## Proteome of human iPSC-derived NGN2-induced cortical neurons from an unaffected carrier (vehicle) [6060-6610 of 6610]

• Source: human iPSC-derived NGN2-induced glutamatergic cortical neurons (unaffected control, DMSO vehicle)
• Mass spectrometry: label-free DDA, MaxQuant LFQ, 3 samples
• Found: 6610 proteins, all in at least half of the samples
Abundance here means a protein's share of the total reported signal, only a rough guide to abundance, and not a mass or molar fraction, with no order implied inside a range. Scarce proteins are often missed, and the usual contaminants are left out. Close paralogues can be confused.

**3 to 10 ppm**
gene_name	protein
ABCB8	Mitochondrial potassium channel ATP-binding subunit
ABCC10	ATP-binding cassette sub-family C member 10
ACTR8	Actin-related protein 8
ADAM17	Disintegrin and metalloproteinase domain-containing protein 17
ADCY5	Adenylate cyclase type 5
ADCY6	Adenylate cyclase type 6
ADGRG2	Adhesion G-protein coupled receptor G2
AFF4	AF4/FMR2 family member 4
AGO3	Protein argonaute-3
AHDC1	Transcription factor Gibbin
AKAP10	A-kinase anchor protein 10, mitochondrial
AKAP13	A-kinase anchor protein 13
ALKBH4	Alpha-ketoglutarate-dependent dioxygenase alkB homolog 4
AMIGO2	Amphoterin-induced protein 2
AMZ2	Archaemetzincin-2
ANAPC10	Anaphase-promoting complex subunit 10
ANKH	Mineralization regulator ANKH
ANKRD44	Serine/threonine-protein phosphatase 6 regulatory ankyrin repeat subunit B
ANOS1	Anosmin-1
AP3S2	AP-3 complex subunit sigma-2
AP4B1	AP-4 complex subunit beta-1
ARHGAP32	Rho GTPase-activating protein 32
ARHGAP44	Rho GTPase-activating protein 44
ARHGEF1	Rho guanine nucleotide exchange factor 1
ARHGEF17	Rho guanine nucleotide exchange factor 17
ARHGEF9	Rho guanine nucleotide exchange factor 9
ARK2N	Protein ARK2N
ARL14EP	ARL14 effector protein
ARL4C	ADP-ribosylation factor-like protein 4C
ARSF	Arylsulfatase F
ATAD2B	ATPase family AAA domain-containing protein 2B
ATG13	Autophagy-related protein 13
ATP13A3	Polyamine-transporting ATPase 13A3
B4GALT5	Beta-1,4-galactosyltransferase 5
B4GALT7	Beta-1,4-galactosyltransferase 7
BACH1	Transcription regulator protein BACH1
BCLAF3	BCLAF1 and THRAP3 family member 3
BRD2	Bromodomain-containing protein 2
BRD8	Bromodomain-containing protein 8
BRINP1	BMP/retinoic acid-inducible neural-specific protein 1
BRMS1L	Breast cancer metastasis-suppressor 1-like protein
BTBD2	BTB/POZ domain-containing protein 2
C2orf69	Mitochondrial protein C2orf69
C8orf33	UPF0488 protein C8orf33
C9orf78	Splicing factor C9orf78
CA14	Carbonic anhydrase 14
CAMK2N1	Calcium/calmodulin-dependent protein kinase II inhibitor 1
CBLL1	E3 ubiquitin-protein ligase Hakai
CBX2	Chromobox protein homolog 2
CBX8	Chromobox protein homolog 8
CC2D1B	Coiled-coil and C2 domain-containing protein 1B
CCDC177	Coiled-coil domain-containing protein 177
CCDC28B	Coiled-coil domain-containing protein 28B
CCM2	Cerebral cavernous malformations 2 protein
CCNH	Cyclin-H
CDK2	Cyclin-dependent kinase 2
CDK4	Cyclin-dependent kinase 4
CDK5RAP1	Mitochondrial tRNA methylthiotransferase CDK5RAP1
CHD1L	Chromodomain-helicase-DNA-binding protein 1-like
CHEK1	Serine/threonine-protein kinase Chk1
CHUK	Inhibitor of nuclear factor kappa-B kinase subunit alpha
CIAO3	Cytosolic iron-sulfur assembly component 3
CIZ1	Cip1-interacting zinc finger protein
CNNM4	Metal transporter CNNM4
CNOT8	CCR4-NOT transcription complex subunit 8
COCH	Cochlin
CRTC3	CREB-regulated transcription coactivator 3
CWC15	Spliceosome-associated protein CWC15 homolog
CXXC1	CXXC-type zinc finger protein 1
CYB5D2	Neuferricin
DACT3	Dapper homolog 3
DAXX	Death domain-associated protein 6
DCAF5	DDB1- and CUL4-associated factor 5
DCAF8	DDB1- and CUL4-associated factor 8
DDX52	Probable ATP-dependent RNA helicase DDX52
DECR2	Peroxisomal 2,4-dienoyl-CoA reductase [(3E)-enoyl-CoA-producing]
DENND2A	DENN domain-containing protein 2A
DGKD	Diacylglycerol kinase delta
DGKE	Diacylglycerol kinase epsilon
DIPK1B	Divergent protein kinase domain 1B
DMXL1	DmX-like protein 1
DNAJC21	DnaJ homolog subfamily C member 21
DNAL1	Dynein axonemal light chain 1
DNASE2	Deoxyribonuclease-2-alpha
DOLK	Dolichol kinase
DPP8	Dipeptidyl peptidase 8
DTNB	Dystrobrevin beta
DYM	Dymeclin
EAPP	E2F-associated phosphoprotein
EIF2AK4	eIF-2-alpha kinase GCN2
ENDOG	Endonuclease G, mitochondrial
ENGASE	Cytosolic endo-beta-N-acetylglucosaminidase
EP300	Histone acetyltransferase p300
EPDR1	Mammalian ependymin-related protein 1
ERCC1	DNA excision repair protein ERCC-1
ERCC4	DNA repair endonuclease XPF
EXT1	Exostosin-1
FAM118A	Protein FAM118A
FAM221A	Protein FAM221A
FBXO45	F-box/SPRY domain-containing protein 1
FCHO2	F-BAR domain only protein 2
FEM1B	Protein fem-1 homolog B
FGFR1OP2	FGFR1 oncogene partner 2
FHIP1B	FHF complex subunit HOOK-interacting protein 1B
FHOD3	FH1/FH2 domain-containing protein 3
FITM2	Acyl-coenzyme A diphosphatase FITM2
FLRT2	Leucine-rich repeat transmembrane protein FLRT2
FRRS1L	DOMON domain-containing protein FRRS1L
GABBR2	Gamma-aminobutyric acid type B receptor subunit 2
GAS6	Growth arrest-specific protein 6
GCNT2	N-acetyllactosaminide beta-1,6-N-acetylglucosaminyl-transferase
GDPGP1	GDP-D-glucose phosphorylase 1
GGCX	Vitamin K-dependent gamma-carboxylase
GLRA2	Glycine receptor subunit alpha-2
GPR180	Integral membrane protein GPR180
GPX3	Glutathione peroxidase 3
GREB1	Protein GREB1
GRIA2	Glutamate receptor 2
GRK3	G protein-coupled receptor kinase 3
GRM7	Metabotropic glutamate receptor 7
GSE1	Genetic suppressor element 1
GXYLT1	Glucoside xylosyltransferase 1
GYG2	Glycogenin-2
HACE1	E3 ubiquitin-protein ligase HACE1
HAPLN1	Hyaluronan and proteoglycan link protein 1
HECA	Headcase protein homolog
HEXIM1	Protein HEXIM1
HLTF	Helicase-like transcription factor
HMBOX1	Homeobox-containing protein 1
HMGN3	High mobility group nucleosome-binding domain-containing protein 3
HPS6	BLOC-2 complex member HPS6
HS1BP3	HCLS1-binding protein 3
HTATIP2	Protein HTATIP2
HYCC2	Hyccin 2
IFT122	Intraflagellar transport protein 122 homolog
IFT22	Intraflagellar transport protein 22 homolog
IFT56	Intraflagellar transport protein 56
IFT74	Intraflagellar transport protein 74 homolog
IL13RA1	Interleukin-13 receptor subunit alpha-1
INTS2	Integrator complex subunit 2
IP6K1	Inositol hexakisphosphate kinase 1
KCTD15	BTB/POZ domain-containing protein KCTD15
KEAP1	Kelch-like ECH-associated protein 1
KHDC4	KH homology domain-containing protein 4
KIF26A	Kinesin-like protein KIF26A
KLHL3	Kelch-like protein 3
KLHL5	Kelch-like protein 5
KNOP1	Lysine-rich nucleolar protein 1
LAYN	Layilin
LHPP	Phospholysine phosphohistidine inorganic pyrophosphate phosphatase
LIMD1	LIM domain-containing protein 1
LIMK1	LIM domain kinase 1
LOX	Protein-lysine 6-oxidase
LRCH3	DISP complex protein LRCH3
LRCH4	Leucine-rich repeat and calponin homology domain-containing protein 4
LTBP1	Latent-transforming growth factor beta-binding protein 1
LTV1	Protein LTV1 homolog
MAPDA	N6-Methyl-AMP deaminase
MAPK11	Mitogen-activated protein kinase 11
MAPK14	Mitogen-activated protein kinase 14
MAPKAP1	Target of rapamycin complex 2 subunit MAPKAP1
MCM3AP	Germinal-center associated nuclear protein
MED10	Mediator of RNA polymerase II transcription subunit 10
MED17	Mediator of RNA polymerase II transcription subunit 17
MED24	Mediator of RNA polymerase II transcription subunit 24
MED27	Mediator of RNA polymerase II transcription subunit 27
MED28	Mediator of RNA polymerase II transcription subunit 28
METTL16	RNA N(6)-adenosine-methyltransferase METTL16
METTL17	Ribosome assembly protein METTL17, mitochondrial
MEX3B	RNA-binding protein MEX3B
MGAT5	Alpha-1,6-mannosylglycoprotein 6-beta-N-acetylglucosaminyltransferase A
MMP14	Matrix metalloproteinase-14
MMP16	Matrix metalloproteinase-16
MMP2	72 kDa type IV collagenase
MOAP1	Modulator of apoptosis 1
MON1A	Vacuolar fusion protein MON1 homolog A
MON1B	Vacuolar fusion protein MON1 homolog B
MOV10	Helicase MOV-10
MRGBP	MRG/MORF4L-binding protein
MRI1	Methylthioribose-1-phosphate isomerase
MTNAP1	Mitochondrial nucleoid-associated protein 1
MTSS2	Protein MTSS 2
NAAA	N-acylethanolamine-hydrolyzing acid amidase
NAPRT	Nicotinate phosphoribosyltransferase
NAV2	Neuron navigator 2
NELL2	Protein kinase C-binding protein NELL2
NEPRO	Nucleolus and neural progenitor protein
NFKB1	Nuclear factor NF-kappa-B p105 subunit
NKX6-1	Homeobox protein Nkx-6.1
NLGN1	Neuroligin-1
NOA1	Nitric oxide-associated protein 1
NOL7	U3 small nucleolar RNA-associated protein NOL7
NPTXR	Neuronal pentraxin receptor
NQO1	NAD(P)H dehydrogenase [quinone] 1
NRSN2	Neurensin-2
NSA2	Ribosome biogenesis protein NSA2 homolog
NSMCE4A	Non-structural maintenance of chromosomes element 4 homolog A
NUDT8	Mitochondrial coenzyme A diphosphatase NUDT8
NYAP1	Neuronal tyrosine-phosphorylated phosphoinositide-3-kinase adapter 1
OARD1	ADP-ribose glycohydrolase OARD1
OGFOD3	2-oxoglutarate and iron-dependent oxygenase domain-containing protein 3
OLFML2B	Olfactomedin-like protein 2B
ORC4	Origin recognition complex subunit 4
OSBPL3	Oxysterol-binding protein-related protein 3
OSCP1	Protein OSCP1
PAN2	PAN2-PAN3 deadenylation complex catalytic subunit PAN2
PANK1	Pantothenate kinase 1
PCF11	Pre-mRNA cleavage complex 2 protein Pcf11
PCYT1A	Choline-phosphate cytidylyltransferase A
PDRG1	p53 and DNA damage-regulated protein 1
PEX16	Peroxisomal membrane protein PEX16
PEX3	Peroxisomal biogenesis factor 3
PHACTR1	Phosphatase and actin regulator 1
PHETA1	Sesquipedalian-1
PHF3	PHD finger protein 3
PIGO	GPI ethanolamine phosphate transferase 3, catalytic subunit
PIGQ	Phosphatidylinositol N-acetylglucosaminyltransferase subunit Q
PLEKHO2	Pleckstrin homology domain-containing family O member 2
PLTP	Phospholipid transfer protein
POLD3	DNA polymerase delta subunit 3
POLE3	DNA polymerase epsilon subunit 3
POLG	DNA polymerase subunit gamma-1
POLR1G	DNA-directed RNA polymerase I subunit RPA34
POLRMT	DNA-directed RNA polymerase, mitochondrial
POMGNT1	Protein O-linked-mannose beta-1,2-N-acetylglucosaminyltransferase 1
POP4	Ribonuclease P protein subunit p29
PRIM1	DNA primase small subunit
PRIM2	DNA primase large subunit
PRR12	Proline-rich protein 12
PSD	PH and SEC7 domain-containing protein 1
PTCD1	Pentatricopeptide repeat-containing protein 1, mitochondrial
PTPN13	Tyrosine-protein phosphatase non-receptor type 13
QPCTL	Glutaminyl-peptide cyclotransferase-like protein
RAB31	Ras-related protein Rab-31
RAB34	Ras-related protein Rab-34
RALGPS2	Ras-specific guanine nucleotide-releasing factor RalGPS2
RASGRP2	RAS guanyl-releasing protein 2
RBFA	Putative ribosome-binding factor A, mitochondrial
RCAN2	Calcipressin-2
RHOU	Rho-related GTP-binding protein RhoU
RIC3	Protein RIC-3
RICTOR	Rapamycin-insensitive companion of mTOR
RIOK1	Serine/threonine-protein kinase RIO1
RNF181	E3 ubiquitin-protein ligase RNF181
RNF41	E3 ubiquitin-protein ligase NRDP1
RNFT2	E3 ubiquitin-protein ligase RNFT2
RPUSD4	Pseudouridylate synthase RPUSD4, mitochondrial
RRAGD	Ras-related GTP-binding protein D
RRAS	Ras-related protein R-Ras
RTKN	Rhotekin
RTN2	Reticulon-2
RXRB/RXRA/RXRG	Retinoic acid receptor RXR-beta
SCRN3	Secernin-3
SEMA3A	Semaphorin-3A
SEMA3E	Semaphorin-3E
SEMA5B	Semaphorin-5B
SERINC5	Serine incorporator 5
SETD7	Histone-lysine N-methyltransferase SETD7
SH3RF1	E3 ubiquitin-protein ligase SH3RF1
SIDT2	SID1 transmembrane family member 2
SLC11A2	Natural resistance-associated macrophage protein 2
SLC1A2	Excitatory amino acid transporter 2
SLC25A16	Solute carrier family 25 member 16
SLC25A19	Mitochondrial thiamine pyrophosphate carrier
SLC25A21	Mitochondrial 2-oxodicarboxylate carrier
SLC25A36	Solute carrier family 25 member 36
SLC25A51	Mitochondrial nicotinamide adenine dinucleotide transporter SLC25A51
SLC25A53	Solute carrier family 25 member 53
SLC26A2	Sulfate transporter
SLC35C1	GDP-fucose transporter 1
SLC66A3	Solute carrier family 66 member 3
SLC9A1	Sodium/hydrogen exchanger 1
SLITRK3	SLIT and NTRK-like protein 3
SNAP47	Synaptosomal-associated protein 47
SNUPN	Snurportin-1
SNX7	Sorting nexin-7
SOCS2	Suppressor of cytokine signaling 2
SPATA33	Spermatogenesis-associated protein 33
SPC25	Kinetochore protein Spc25
SPEN	Msx2-interacting protein
SPHK2	Sphingosine kinase 2
SRA1	Steroid receptor RNA activator 1
STAT6	Signal transducer and activator of transcription 6
STBD1	Starch-binding domain-containing protein 1
STEEP1	STING ER exit protein
STK11IP	Serine/threonine-protein kinase 11-interacting protein
STK25	Serine/threonine-protein kinase 25
STXBP5	Syntaxin-binding protein 5
TAF10	Transcription initiation factor TFIID subunit 10
TATDN3	Deoxyribonuclease TATDN3
TBC1D10A	TBC1 domain family member 10A
TBC1D16	TBC1 domain family member 16
TBC1D19	TBC1 domain family member 19
TBC1D20	TBC1 domain family member 20
TDRD3	Tudor domain-containing protein 3
TFB2M	Dimethyladenosine transferase 2, mitochondrial
TJP2	Tight junction protein 2
TMCC2	Transmembrane and coiled-coil domains protein 2
TMEM120B	Transmembrane protein 120B
TMEM121B	Transmembrane protein 121B
TMEM126B	Complex I assembly factor TMEM126B, mitochondrial
TMEM131	Transmembrane protein 131
TMEM164	Transmembrane protein 164
TMEM177	Transmembrane protein 177
TMEM178B	Transmembrane protein 178B
TMEM223	Transmembrane protein 223
TMEM260	Protein O-mannosyl-transferase TMEM260
TMEM263	Transmembrane protein 263
TMEM68	DGAT1/2-independent enzyme synthesizing storage lipids
TMF1	TATA element modulatory factor
TMUB2	Transmembrane and ubiquitin-like domain-containing protein 2
TOE1	Target of EGR1 protein 1
TPGS1	Tubulin polyglutamylase complex subunit 1
TRABD	TraB domain-containing protein
TRAK1	Trafficking kinesin-binding protein 1
TRIM25	E3 ubiquitin/ISG15 ligase TRIM25
TRPV2	Transient receptor potential cation channel subfamily V member 2
TSC22D4	TSC22 domain family protein 4
TSPAN5	Tetraspanin-5
TSR1	Pre-rRNA-processing protein TSR1 homolog
TTBK2	Tau-tubulin kinase 2
TTC4	Tetratricopeptide repeat protein 4
TTI2	TELO2-interacting protein 2
TTPAL	Alpha-tocopherol transfer protein-like
TUBGCP3	Gamma-tubulin complex component 3
TXNL4B	Thioredoxin-like protein 4B
UACA	Uveal autoantigen with coiled-coil domains and ankyrin repeats
UBAP1	Ubiquitin-associated protein 1
UBXN2B	UBX domain-containing protein 2B
UHRF1	E3 ubiquitin-protein ligase UHRF1
UHRF2	E3 ubiquitin-protein ligase UHRF2
ULBP3	UL16-binding protein 3
USB1	U6 snRNA phosphodiesterase 1
USF1	Upstream stimulatory factor 1
USP27X	Ubiquitin carboxyl-terminal hydrolase 27
UVRAG	UV radiation resistance-associated gene protein
VANGL1	Vang-like protein 1
WDR19	WD repeat-containing protein 19
WDR55	WD repeat-containing protein 55
WDR59	GATOR2 complex protein WDR59
WDTC1	WD and tetratricopeptide repeats protein 1
WRAP53	Telomerase Cajal body protein 1
XIAP	E3 ubiquitin-protein ligase XIAP
YBX2	Y-box-binding protein 2
YJU2	Splicing factor YJU2
ZC3H13	Zinc finger CCCH domain-containing protein 13
ZNF219	Zinc finger protein 219
ZNF24	Zinc finger protein 24
ZNF316	Zinc finger protein 316
ZNF740	Zinc finger protein 740
ZNF787	Zinc finger protein 787
ZNF830	Zinc finger protein 830

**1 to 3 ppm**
gene_name	protein
ABCA1	Phospholipid-transporting ATPase ABCA1
AKAP6	A-kinase anchor protein 6
ANAPC2	Anaphase-promoting complex subunit 2
ANGPTL3	Angiopoietin-related protein 3
APBB2	Amyloid beta precursor protein binding family B member 2
AREL1	Apoptosis-resistant E3 ubiquitin protein ligase 1
ARG1	Arginase-1
ARL13B	ADP-ribosylation factor-like protein 13B
ARL6IP6	ADP-ribosylation factor-like protein 6-interacting protein 6
ATR	Serine/threonine-protein kinase ATR
B4GALT1	Beta-1,4-galactosyltransferase 1
BAMBI	BMP and activin membrane-bound inhibitor homolog
BAZ2A	Bromodomain adjacent to zinc finger domain protein 2A
BAZ2B	Bromodomain adjacent to zinc finger domain protein 2B
BBS7	BBSome complex member BBS7
BEND3	BEN domain-containing protein 3
BMPR1A	Bone morphogenetic protein receptor type-1A
BOLA1	BolA-like protein 1
BRAT1	Integrator complex assembly factor BRAT1
C1orf21	Uncharacterized protein C1orf21
C1orf52	UPF0690 protein C1orf52
CAMKMT	Calmodulin-lysine N-methyltransferase
CARD19	Caspase recruitment domain-containing protein 19
CARMIL1	F-actin-uncapping protein LRRC16A
CCDC149	Coiled-coil domain-containing protein 149
CCDC80	Coiled-coil domain-containing protein 80
CCNDBP1	Cyclin-D1-binding protein 1
CES2	Cocaine esterase
CHSY1	Chondroitin sulfate synthase 1
CIAO2A	Cytosolic iron-sulfur assembly component 2A
CNOT6	CCR4-NOT transcription complex subunit 6
COL10A1	Collagen alpha-1(X) chain
CSTPP1	Centriolar satellite-associated tubulin polyglutamylase complex regulator 1
DENND6B	Protein DENND6B
DGKZ	Diacylglycerol kinase zeta
DIP2A	Disco-interacting protein 2 homolog A
DNAAF2	Protein kintoun
DOC2A	Double C2-like domain-containing protein alpha
DOC2B	Double C2-like domain-containing protein beta
DOK4	Docking protein 4
DPF3	Zinc finger protein DPF3
DSP	Desmoplakin
DYRK1B	Dual specificity tyrosine-phosphorylation-regulated kinase 1B
EEIG2	EEIG family member 2
EMC9	ER membrane protein complex subunit 9
EPHB3	Ephrin type-B receptor 3
ERF	ETS domain-containing transcription factor ERF
EVI5	Ecotropic viral integration site 5 protein homolog
FAM193A	Protein FAM193A
FAM89B	Leucine repeat adapter protein 25
FAXC	Failed axon connections homolog
FBXL19	F-box/LRR-repeat protein 19
FCSK	L-fucose kinase
GALNT11	Polypeptide N-acetylgalactosaminyltransferase 11
GGACT	Gamma-glutamylaminecyclotransferase
GLT8D1	Glycosyltransferase 8 domain-containing protein 1
GPALPP1	GPALPP motifs-containing protein 1
GREB1L	GREB1-like protein
GRM3	Metabotropic glutamate receptor 3
GSTM1	Glutathione S-transferase Mu 1
GSTT2B/GSTT2	Glutathione S-transferase theta-2B
GTF2H3	General transcription factor IIH subunit 3
GTPBP2	GTP-binding protein 2
HPDL	4-hydroxyphenylpyruvate dioxygenase-like protein
HPSE	Heparanase
IFNGR1	Interferon gamma receptor 1
IFT20	Intraflagellar transport protein 20 homolog
INTS6	Integrator complex subunit 6
IRF3	Interferon regulatory factor 3
ITGB5	Integrin beta-5
KCTD7	BTB/POZ domain-containing protein KCTD7
KDM2B	Lysine-specific demethylase 2B
KDM5C/KDM5D	Lysine-specific demethylase 5C
KIF3C	Kinesin-like protein KIF3C
KXD1	KxDL motif-containing protein 1
LCMT2	tRNA wybutosine-synthesizing protein 4
LFNG	Beta-1,3-N-acetylglucosaminyltransferase lunatic fringe
LIF	Leukemia inhibitory factor
LRFN3	Leucine-rich repeat and fibronectin type-III domain-containing protein 3
LRRC49	Leucine-rich repeat-containing protein 49
MAMDC2	MAM domain-containing protein 2
MAP3K4	Mitogen-activated protein kinase kinase kinase 4
MATCAP1	Microtubule-associated tyrosine carboxypeptidase 1
MAX	Protein max
MBD1	Methyl-CpG-binding domain protein 1
MED12	Mediator of RNA polymerase II transcription subunit 12
MED25	Mediator of RNA polymerase II transcription subunit 25
MET	Hepatocyte growth factor receptor
MGLL	Monoglyceride lipase
MINDY1	Ubiquitin carboxyl-terminal hydrolase MINDY-1
MPG	DNA-3-methyladenine glycosylase
MPND	MPN domain-containing protein
MRPL52	Large ribosomal subunit protein mL52
MSANTD2	Myb/SANT-like DNA-binding domain-containing protein 2
MTERF3	Transcription termination factor 3, mitochondrial
MTFMT	Methionyl-tRNA formyltransferase, mitochondrial
MYH2	Myosin-2
NATD1	Protein NATD1
NEU1	Sialidase-1
NICN1	Nicolin-1
NOTCH1	Neurogenic locus notch homolog protein 1
NR2C2	Nuclear receptor subfamily 2 group C member 2
NR2C2AP	Nuclear receptor 2C2-associated protein
NTAN1	Protein N-terminal asparagine amidohydrolase
ONECUT2	One cut domain family member 2
PARP2	Poly [ADP-ribose] polymerase 2
PCDHGC4	Protocadherin gamma-C4
PEX6	Peroxisomal ATPase PEX6
PGAM2	Phosphoglycerate mutase 2
PHKA2	Phosphorylase b kinase regulatory subunit alpha, liver isoform
PLD5	Inactive phospholipase D5
PLEKHA3	Pleckstrin homology domain-containing family A member 3
PLEKHH3	Pleckstrin homology domain-containing family H member 3
PLPPR2	Phospholipid phosphatase-related protein type 2
PMS1	PMS1 protein homolog 1
PNISR	Arginine/serine-rich protein PNISR
POLR3A	DNA-directed RNA polymerase III subunit RPC1
POLR3E	DNA-directed RNA polymerase III subunit RPC5
PPP2R3A	Serine/threonine-protein phosphatase 2A regulatory subunit B'' subunit alpha
PTOV1	Prostate tumor-overexpressed gene 1 protein
PTPRN	Receptor-type tyrosine-protein phosphatase-like N
PTPRN2	Receptor-type tyrosine-protein phosphatase N2
PUSL1	tRNA pseudouridine synthase-like 1
PWWP3A	PWWP domain-containing DNA repair factor 3A
PYGO2	Pygopus homolog 2
R3HDM1	R3H domain-containing protein 1
RAB28	Ras-related protein Rab-28
RCAN1	Calcipressin-1
REPIN1	DNA-binding protein REPIN1
REXO4	RNA exonuclease 4
RNF167	E3 ubiquitin-protein ligase RNF167
RRP7A	Ribosomal RNA-processing protein 7 homolog A
RUNX1T1	Protein CBFA2T1
SAP30	Histone deacetylase complex subunit SAP30
SEMA4F	Semaphorin-4F
SETD1A	Histone-lysine N-methyltransferase SETD1A
SGSM3	Small G protein signaling modulator 3
SHANK1	SH3 and multiple ankyrin repeat domains protein 1
SIRT6	NAD-dependent protein deacylase sirtuin-6
SLC12A4	Solute carrier family 12 member 4
SLC26A11	Sodium-independent sulfate anion transporter
SLC26A6	Solute carrier family 26 member 6
SLC38A9	Neutral amino acid transporter 9
SLC66A2	Solute carrier family 66 member 2
SMAD5	Mothers against decapentaplegic homolog 5
SMDT1	Essential MCU regulator, mitochondrial
SMPDL3B	Acid sphingomyelinase-like phosphodiesterase 3b
SNX19	Sorting nexin-19
SORCS3	VPS10 domain-containing receptor SorCS3
SPATA2L	Spermatogenesis-associated protein 2-like protein
SPECC1	Cytospin-B
SPINDOC	Spindlin interactor and repressor of chromatin-binding protein
SPON1	Spondin-1
SRSF8	Serine/arginine-rich splicing factor 8
STAT2	Signal transducer and activator of transcription 2
STEAP3	Metalloreductase STEAP3
STK11	Serine/threonine-protein kinase STK11
STXBP5L	Syntaxin-binding protein 5-like
SYNGAP1	Ras/Rap GTPase-activating protein SynGAP
TADA3	Transcriptional adapter 3
TAF4	Transcription initiation factor TFIID subunit 4
TBC1D25	TBC1 domain family member 25
TBC1D9	TBC1 domain family member 9
TGS1	Trimethylguanosine synthase
TMEM161B	Transmembrane protein 161B
TMEM209	Transmembrane protein 209
TMEM231	Transmembrane protein 231
TMEM38B	Trimeric intracellular cation channel type B
TMEM87B	Transmembrane protein 87B
TNIP1	TNFAIP3-interacting protein 1
TNRC6C	Trinucleotide repeat-containing gene 6C protein
TRIM26	Tripartite motif-containing protein 26
TRIM5	Tripartite motif-containing protein 5
TRIM58	E3 ubiquitin-protein ligase TRIM58
TRIP6	Thyroid receptor-interacting protein 6
TRUB2	Pseudouridylate synthase TRUB2, mitochondrial
TTC21B	Tetratricopeptide repeat protein 21B
TTC38	Tetratricopeptide repeat protein 38
TYW1	S-adenosyl-L-methionine-dependent tRNA 4-demethylwyosine synthase TYW1
UST	Uronyl 2-sulfotransferase
VAV3	Guanine nucleotide exchange factor VAV3
WDFY2	WD repeat and FYVE domain-containing protein 2
WDR74	WD repeat-containing protein 74
WDR81	WD repeat-containing protein 81
WSB2	WD repeat and SOCS box-containing protein 2
ZBTB34	Zinc finger and BTB domain-containing protein 34
ZKSCAN8	Zinc finger protein with KRAB and SCAN domains 8
ZNF148	Zinc finger protein 148
ZNF384	Zinc finger protein 384
ZNF574	Zinc finger protein 574
ZNF598	E3 ubiquitin-protein ligase ZNF598
ZNF609	Zinc finger protein 609
ZNF644	Zinc finger protein 644
ZNF768	Zinc finger protein 768
ZNF827	Zinc finger protein 827

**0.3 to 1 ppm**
gene	description
ARV1	Protein ARV1
CRISPLD2	Cysteine-rich secretory protein LCCL domain-containing 2
GPR50	Melatonin-related receptor
SCN5A	Sodium channel protein type 5 subunit alpha